lptE (LPS-assembly lipoprotein LptE), Escherichia coli [P0ADC1]

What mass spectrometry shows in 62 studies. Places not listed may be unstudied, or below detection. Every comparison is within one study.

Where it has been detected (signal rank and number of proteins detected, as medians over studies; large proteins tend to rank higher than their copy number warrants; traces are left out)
- cultured cells (Escherichia coli with Escherichia phage hildybeyeler)  rank 720 of 2400 (1 study)
- cultured cells  rank 730 of 1800 (50 studies, middle half 580 to 940)
- cultured cells (Escherichia coli with Eggerthella lenta)  rank 630 of 1300 (1 study)
- cultured cells (Escherichia coli with Escherichia virus T7)  rank 970 of 2700 (1 study)
- biofilm  rank 920 of 2100 (2 studies, 650 to 1200)
- adhered cells  rank 660 of 1000 (1 study)
- cultured cells (Escherichia coli with Piromyces finnis)  rank 970 of 1600 (1 study)

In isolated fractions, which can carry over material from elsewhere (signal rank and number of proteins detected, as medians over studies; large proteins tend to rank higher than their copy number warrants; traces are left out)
- cultured cells, membrane vesicles, gradient fraction 10  rank 30 of 1100 (1 study)
- cultured cells, membrane vesicles  rank 37 of 1500 (1 study)
- cultured cells, membrane vesicles, gradient fraction 8  rank 42 of 2000 (1 study)
- cultured cells, membrane vesicles, gradient fraction 11  rank 63 of 1900 (1 study)
- cultured cells, membrane vesicles, gradient fraction 7  rank 72 of 2000 (1 study)
- cultured cells, extracellular vesicles  rank 59 of 580 (1 study)
- cultured cells, outer membrane  rank 57 of 400 (1 study)
- cultured cells, membranes  rank 120 of 1600 (2 studies, 66 to 160)
- cultured cells, membrane vesicles, gradient fraction 6  rank 140 of 2000 (1 study)
- cultured cells, Tris/SDS-soluble fraction  rank 120 of 650 (1 study)
- cultured cells, membrane vesicles, gradient fraction 5  rank 250 of 2000 (1 study)
- cultured cells, insoluble fraction  rank 250 of 1900 (1 study)
- cultured cells, membrane vesicles, gradient fraction 4  rank 400 of 2000 (1 study)

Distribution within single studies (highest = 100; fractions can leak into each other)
- fractions of cultured cells: membrane vesicles 100, membrane vesicles, gradient fraction 10 100, membrane vesicles, gradient fraction 8 93, membrane vesicles, gradient fraction 11 68, down to membrane vesicles, gradient fraction 2 8
- fractions of cultured cells: Tris/SDS-soluble fraction 100, Tris/Triton X-100-soluble fraction 48

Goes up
- periplasmic hGH production (OmpA signal peptide) vs empty vector, in Escherichia coli W3110 Δrha cells carrying a rhamnose-inducible expression vector, grown in LB: 1.8-fold (n=3)
- periplasmic hGH production (PhoA signal peptide) vs empty vector, in Escherichia coli W3110 Δrha cells carrying a rhamnose-inducible expression vector, grown in LB: 2-fold (n=3)
- 90 min outgrowth vs stationary phase (0 min), in Escherichia coli K-12 cells growing in LB: 4.5-fold (n=2)
- tusA deletion vs wild type, in Escherichia coli BW25113 cells grown anaerobically in LB with nitrate: 1.8-fold (n=3)
- EPEC-1 TirAA infection (2 h) vs uninfected, in human SNU-C5 colorectal cancer cells: 36-fold (n=2)

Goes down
- aerobic vs anaerobic growth, wild type, in uropathogenic Escherichia coli CFT073 cells grown in MOPS glucose minimal medium: 1.8-fold (n=3)
- aerobic vs anaerobic growth, wild type, in Escherichia coli K-12 MG1655 cells grown in MOPS glucose minimal medium: 1.6-fold (n=3)

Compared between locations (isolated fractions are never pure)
- Tris/Triton X-100-soluble fraction vs Tris-soluble fraction, in Escherichia coli K-12 MG1655 cells grown in LB to early stationary phase: quantified only in Triton-soluble (n=3)
- Tris/SDS-soluble fraction vs Tris-soluble fraction, in Escherichia coli K-12 MG1655 cells grown in LB to early stationary phase: quantified only in SDS-soluble (n=3)
- outer membrane vesicles vs parent whole bacteria, in Escherichia coli cultured cells: 260-fold higher (n=3)